# PF3D7_1019400 (60S ribosomal protein L30e, putative) in Plasmodium falciparum

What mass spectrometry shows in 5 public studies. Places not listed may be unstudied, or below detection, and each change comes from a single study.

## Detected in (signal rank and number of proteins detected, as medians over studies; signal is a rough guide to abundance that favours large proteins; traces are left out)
• cultured cells  rank 260 of 3500 (3 studies, 180 to 390)
• asexual blood stage (Plasmodium falciparum with Homo sapiens)  rank 340 of 5900 (1 study)
• cultured cells (Plasmodium falciparum with Homo sapiens)  rank 990 of 2500 (1 study)
• gametocytes  rank 2000 of 4300 (1 study)